# Ddrgk1 (DDRGK domain-containing protein 1) in Mus musculus [Q80WW9]

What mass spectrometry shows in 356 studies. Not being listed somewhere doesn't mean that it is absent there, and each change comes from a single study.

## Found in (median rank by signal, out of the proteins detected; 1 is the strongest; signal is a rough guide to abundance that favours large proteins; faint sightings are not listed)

  intestinal crypt (Paneth cell-enriched): rank 180 of 1000 (1 study)
  pancreas: rank 810 of 7000 (3 studies, 770 to 1100)
  pancreatic islets: rank 860 of 5900 (5 studies, 740 to 1700)
  Paneth cells (Mus musculus with Salmonella enterica): rank 840 of 4600 (1 study)
  lacrimal gland: rank 480 of 1500 (1 study)
  Paneth cells: rank 860 of 4600 (1 study)
  colon epithelium (Mus musculus with Citrobacter rodentium): rank 1400 of 6300 (1 study)
  hepatocytes: rank 1100 of 3900 (5 studies, 310 to 3100)
  J774A.1 cells: rank 1400 of 5900 (1 study)
  intestinal smooth muscle: rank 590 of 960 (1 study)
  Neuro-2a cells: rank 1400 of 5500 (2 studies, 1200 to 1600)
  immortalized macrophages: rank 850 of 1900 (1 study)
  mast cells: rank 1600 of 6600 (1 study)
  mini-oocytes: rank 1600 of 6000 (1 study)
  BMA3.1A7 cells: rank 1600 of 5500 (1 study)
  prostate: rank 1200 of 3100 (2 studies, 950 to 1500)
  primary hepatocytes: rank 1600 of 4900 (2 studies, 900 to 2300)
  quadriceps muscle: rank 1300 of 3100 (1 study)
  kidney tubules: rank 1800 of 6100 (2 studies, 1400 to 2200)
  cancer-associated fibroblasts: rank 1700 of 5500 (1 study)
  small intestine epithelium: rank 1600 of 4900 (1 study)
  tenocytes: rank 1900 of 6200 (1 study)
  full-grown oocytes: rank 1600 of 4200 (1 study)
  liver-recruited macrophages: rank 1700 of 4600 (1 study)
  liver: rank 1800 of 5100 (70 studies, middle half 1500 to 2300)
  MEF cells: rank 1800 of 5100 (1 study)
  peritoneal macrophages: rank 2100 of 6800 (1 study)
  calvarial osteoblasts: rank 1800 of 4800 (1 study)
  colon: rank 2200 of 7500 (5 studies, 1300 to 4600)
  ileum: rank 2100 of 6100 (1 study)
  Th2 cells: rank 2300 of 7100 (1 study)
  RAW264.7 cells: rank 1900 of 5100 (4 studies, 940 to 3200)
  C2C12 myotubes: rank 2000 of 5300 (2 studies, 1800 to 2200)
  submandibular gland: rank 1700 of 3900 (1 study)
  colon (Mus musculus with Citrobacter rodentium): rank 1900 of 4700 (1 study)
  granulosa cells: rank 1600 of 3200 (1 study)
  intestinal epithelial cells: rank 2400 of 7300 (1 study)
  visceral adipose tissue: rank 2600 of 8700 (1 study)
  osteoclasts: rank 1700 of 3400 (1 study)
  pericytes: rank 2000 of 5000 (1 study)
  spinal cord macrophages: rank 2600 of 8400 (1 study)
  proximal colon: rank 2200 of 5900 (1 study)
  distal colon: rank 2300 of 6000 (1 study)
  pancreatic epithelial cells: rank 2200 of 5400 (1 study)
  naive CD4+ T cells: rank 2000 of 4200 (2 studies, 1200 to 2700)
  heart left ventricle: rank 2200 of 5100 (1 study)
  blood basophils: rank 1900 of 3700 (1 study)
  microglia: rank 2400 of 6100 (8 studies, middle half 2300 to 3300)
  spermatocytes: rank 2600 of 7000 (1 study)
  spinal cord stem cell cultures: rank 2700 of 7700 (1 study)
  dorsal root ganglion: rank 2700 of 7900 (3 studies, 2200 to 2900)
  macrophages: rank 2300 of 5500 (2 studies, 1600 to 3000)
  renal proximal tubule cells: rank 1400 of 2000 (1 study)
  circle of Willis: rank 2000 of 4000 (1 study)
  marginal zone B cells: rank 2200 of 4900 (1 study)
  splenic marginal zone B cells: rank 2200 of 4900 (1 study)
  lineage-negative bone marrow cells: rank 2000 of 4000 (1 study)
  subcutaneous adipose tissue: rank 3000 of 8700 (1 study)
  intestine: rank 2800 of 7600 (3 studies, 2500 to 2800)
  bone marrow-derived dendritic cells: rank 1800 of 3200 (1 study)
  immortalized bone marrow-derived macrophages: rank 2300 of 4900 (3 studies, 1800 to 2400)
  brain endothelial cells: rank 2200 of 4300 (5 studies, 2000 to 2400)
  cultured microglia: rank 2800 of 7000 (1 study)
  epididymal white adipose tissue: rank 2500 of 5300 (2 studies, 2200 to 2800)
  liver sinusoidal endothelial cells: rank 2800 of 6500 (1 study)
  lens: rank 1900 of 3200 (1 study)
  MII oocytes: rank 2200 of 4200 (2 studies, 1800 to 2600)
  sublingual gland: rank 2100 of 3900 (1 study)
  sciatic nerve: rank 2800 of 6400 (3 studies, 2100 to 3400)
  Pfa1 cells: rank 2200 of 4100 (1 study)
  spleen: rank 3100 of 8100 (7 studies, 1600 to 5000)
  IMG microglial cells: rank 3100 of 7700 (2 studies, 2200 to 4000)
  kidney: rank 2900 of 6700 (10 studies, middle half 2600 to 3200)
  bone marrow-derived macrophages: rank 2800 of 6300 (6 studies, 1300 to 4000)
  podocytes: rank 3100 of 7400 (1 study)
  bone marrow monocytes: rank 2300 of 4100 (1 study)
  C2C12 cells: rank 3000 of 7200 (1 study)
  CD8+ T cells: rank 2900 of 6600 (11 studies, middle half 2000 to 3300)
  CD4+ T cells: rank 3000 of 7100 (5 studies, 2100 to 4500)
  activated CD4+ T cells: rank 2500 of 4600 (2 studies, 2000 to 3000)
  muscle: rank 2200 of 3500 (1 study)
  olfactory bulb: rank 2600 of 5200 (2 studies, 1100 to 4100)
  round spermatids: rank 2900 of 6100 (2 studies, 1700 to 4000)
  GT1-7 cells: rank 2400 of 4200 (1 study)
  brown adipose tissue: rank 2900 of 6000 (4 studies, 2600 to 3500)
  intestinal organoids: rank 2700 of 5300 (2 studies, 2200 to 3200)
  testis: rank 2900 of 5900 (7 studies, 1700 to 7000)
  heart: rank 2700 of 5100 (10 studies, middle half 2300 to 3500)
  astrocytes: rank 3100 of 6800 (2 studies, 1700 to 4500)
  gonadal adipose tissue: rank 3000 of 6400 (1 study)
  KP-1 cells: rank 2300 of 3600 (1 study)
  BV-2 cells: rank 3000 of 6200 (3 studies, 3000 to 4200)
  oocytes: rank 2400 of 3900 (3 studies, 1100 to 2600)
  small intestine: rank 3000 of 6000 (2 studies, 2700 to 3300)
  soleus muscle: rank 2600 of 4500 (4 studies, 1600 to 2700)
  liver endothelial cells: rank 2500 of 4100 (1 study)
  stomach: rank 3400 of 7700 (3 studies, 2500 to 4700)
  fibroblasts: rank 3500 of 7900 (1 study)
  forebrain excitatory neurons: rank 2700 of 4700 (1 study)
  neural stem cells: rank 3200 of 6500 (2 studies, 2700 to 3600)
  activated B cells: rank 3500 of 7800 (2 studies, 3100 to 3900)
  T cells: rank 3300 of 6800 (2 studies, 2900 to 3700)
  Hepa 1-6 cells: rank 3100 of 6100 (2 studies, 1700 to 4500)
  late 2-cell embryo: rank 2900 of 5200 (2 studies, 2700 to 3000)
  lung: rank 3200 of 6300 (11 studies, middle half 2200 to 4000)
  cortical GFP-negative cells: rank 2700 of 4700 (1 study)
  forebrain: rank 3500 of 7600 (1 study)
  cerebral cortex: rank 2900 of 5000 (3 studies, 2600 to 3300)
  cecum: rank 2700 of 4200 (1 study)
  embryonic fibroblasts: rank 3400 of 6700 (13 studies, middle half 2000 to 4000)
  glomeruli: rank 4000 of 9700 (1 study)
  retina: rank 2800 of 4500 (5 studies, 2100 to 4800)
  embryonic stem cells: rank 3100 of 5700 (15 studies, middle half 2700 to 3600)
  left atrium: rank 3000 of 5300 (2 studies, 2500 to 3500)
  primary myoblasts: rank 3000 of 5000 (2 studies, 2100 to 3800)
  retinal progenitor cells: rank 2900 of 4700 (1 study)
  gonadal white adipocytes: rank 3700 of 7600 (1 study)
  diaphragm: rank 3300 of 6100 (1 study)
  colon epithelial cells: rank 2900 of 4700 (5 studies, 1600 to 4200)
  prefrontal cortex: rank 3000 of 5100 (1 study)
  large intestine: rank 3600 of 7300 (1 study)
  B cells: rank 3500 of 6800 (2 studies, 2500 to 4400)
  gastric epithelial cells: rank 2800 of 4400 (1 study)
  AML cells: rank 3200 of 5600 (1 study)
  bone marrow inflammatory monocytes: rank 3500 of 6700 (1 study)
  neocortex: rank 3100 of 5100 (1 study)
  thalamus: rank 4100 of 8800 (1 study)
  muscle stem cells: rank 3700 of 6900 (1 study)
  cytotoxic T cells: rank 3600 of 6600 (5 studies, 2900 to 4100)
  pancreatic cancer cells: rank 3700 of 7100 (1 study)
  hepatoma cells: rank 4100 of 8600 (1 study)
  lung tumor: rank 3100 of 5000 (2 studies, 2900 to 3400)
  NIH-3T3 cells: rank 3400 of 5700 (5 studies, 2400 to 3800)
  hypothalamus: rank 3700 of 6700 (2 studies)
  ovary: rank 3800 of 6900 (2 studies, 3200 to 4400)
  right atrium: rank 3400 of 5500 (2 studies, 3100 to 3800)
  aorta: rank 3200 of 4800 (1 study)
  lymph node T cells: rank 3900 of 7000 (1 study)
  mammary xenograft tumor (Homo sapiens with Mus musculus): rank 4200 of 8100 (1 study)
  γδT17 cells: rank 3700 of 6100 (1 study)
  left ventricle: rank 3400 of 5100 (2 studies, 3000 to 3800)
  cerebellum: rank 3900 of 6900 (3 studies, 3400 to 4400)
  skeletal muscle: rank 3800 of 6500 (3 studies, 2500 to 3900)
  hippocampus: rank 4000 of 6700 (6 studies, 530 to 4800)
  CGR8 cells: rank 3800 of 6000 (1 study)
  cortex: rank 4000 of 6700 (1 study)
  Ba/F3 cells: rank 3700 of 5700 (1 study)
  brain: rank 4100 of 6800 (14 studies, middle half 3600 to 4300)
  B16 cells: rank 3700 of 5600 (1 study)
  glomerulus: rank 4000 of 6300 (3 studies, 3500 to 4200)
  MutuDC cells: rank 4000 of 6400 (1 study)
  subcutaneous white adipose tissue: rank 4300 of 7100 (2 studies, 3300 to 5300)
  hematopoietic progenitor cells: rank 4100 of 6600 (1 study)
  striatum: rank 4200 of 6500 (3 studies, 3800 to 4400)
  cortical neurons: rank 4200 of 6500 (4 studies, 3600 to 5200)
  E0771 cells: rank 4100 of 6000 (1 study)
  ML-1 cells: rank 4400 of 7000 (1 study)
  pluripotent stem cells: rank 4500 of 7000 (1 study)
  femur: rank 4300 of 6200 (1 study)
  posterior presomitic mesoderm: rank 4700 of 7400 (1 study)
  hippocampal neurons: rank 4900 of 8000 (1 study)
  spermatogonia: rank 4800 of 7300 (1 study)
  anterior presomitic mesoderm: rank 5000 of 7500 (1 study)
  somites: rank 5100 of 7500 (1 study)
  thoracic aorta: rank 5500 of 7900 (1 study)

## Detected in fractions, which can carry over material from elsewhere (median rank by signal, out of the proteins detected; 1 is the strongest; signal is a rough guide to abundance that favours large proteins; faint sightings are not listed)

  bone marrow, membranes: rank 1000 of 8500 (1 study)
  spleen, integral membranes: rank 660 of 2200 (1 study)
  liver, nuclear extract: rank 1500 of 6500 (1 study)

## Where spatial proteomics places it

  endoplasmic reticulum: cortical neurons, primary neurons
  endoplasmic reticulum and golgi apparatus: E14TG2a cells

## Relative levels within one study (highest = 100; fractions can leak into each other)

  intestinal crypt (Paneth cell-enriched) 100, intestinal smooth muscle 30, intestinal villus 10
  liver 100, kidney 53, brain 35
  lung 100, gonadal adipose tissue 83, small intestine 82, stomach 73, down to spleen 35
  fractions of neural stem cells: nucleus 100, whole 52, cytosol 15

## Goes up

  EpCAM+ colonic epithelial cells sorted from distal colon of C57BL/6 mice | CRM12 C. rodentium-attached cells (6 dpi) vs uninfected | 1.4× (n=3)
  epididymal visceral white adipose tissue of mice | 8 weeks high-fat diet vs 8 weeks regular chow | 3.3× (n=5)
  epididymal visceral white adipose tissue of mice | 4 weeks high-fat diet then 4 weeks chow vs 8 weeks regular chow | 2.3× (n=5)
  intestinal epithelial cells isolated from the colon of mice | wild-type Citrobacter rodentium infection vs uninfected | 1.6× (n=2)
  Slc33a1 knockout KPK mouse lung cancer cells | Slc33a1 knockout with empty vector vs Slc33a1 cDNA add-back | 1.4× (n=3)

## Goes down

  B cells purified from lymph nodes of adult C57BL/6 mice | anti-IgM (40 h) vs naive | 1.7× (n=3)
  B cells purified from lymph nodes of adult C57BL/6 mice | anti-IgM + anti-CD40 (40 h) vs naive | 1.7× (n=3)
  CD8+ T cells from wild-type mice | CD3/CD28 stimulation for 48 h vs not stimulated, Foxk1 knockout | 1.5× (n=4)
  decellularized extracellular matrix of colon from mice | DSS colitis day 80 vs healthy | 5.7× (n=5)
  mouse embryonic fibroblasts and early iPSC colonies during reprogramming with Yamanaka factors | day 3 vs day 0 of reprogramming, CYLD-deficient | 1.7× (n=3)
  liver of mice | liver-specific Lonp1 knockout vs wild type | 1.6× (n=3)
  mouse MIN6 pancreatic beta-cells | Tmed6 knockdown vs control | 1.9× (n=4)
  oocytes isolated from mouse ovaries | postnatal day 15 vs day 10 | 1.9× (n=6)
  primary hepatocytes isolated from liver of adult male C57BL/6NTac mice and 2D-cultured vs liver of adult male C57BL/6NTac mice | 24 h 2D culture of primary hepatocytes vs whole liver | 3× (n=8)
  prostate tissue of mice | hormone pellet (8 weeks) vs untreated | 1.8× (n=7)
  sorted male germ cells from mouse testis | round spermatids vs late diplotene spermatocytes | 2.2× (n=3)
  sorted male germ cells from mouse testis | zygotene vs leptotene spermatocytes | 2.8× (n=3)

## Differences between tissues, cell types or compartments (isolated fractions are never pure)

  laser-capture microdissected regions of mouse small intestine | crypt region (Paneth cell-enriched) vs villi | 9.2× higher (n=3)
  laser-capture microdissected regions of mouse small intestine | crypt region (Paneth cell-enriched) vs smooth muscle | 3.5× higher (n=3)
  Mus musculus | kidney vs brain | 1.5× higher (n=2)
  Mus musculus nuclear extract | kidney vs liver, ZT4 | 2.6× lower (n=3)
  Mus musculus nuclear extract | kidney vs liver, ZT7 | 2.7× lower (n=3)
  Mus musculus nuclear extract | kidney vs liver, ZT10 | 3.7× lower (n=3)
  heart tissue of mice | left atrium vs left ventricle | 1.7× higher (n=3)
  Mus musculus | Lgr5-high cells vs Lgr5-low cells | 1.7× lower (n=12)
  Mus musculus | liver vs brain | 2.8× higher (n=2)
  Mus musculus nuclear extract | lung vs liver, ZT7 | 2.7× lower (n=3)
  mouse neural stem cells | nucleus vs whole cell input | 1.8× higher (n=4)
  mouse neural stem cells | nucleus vs cytosol | 6.7× higher (n=4)
  Mus musculus | pDC vs cDC2 | 2.3× higher (n=4)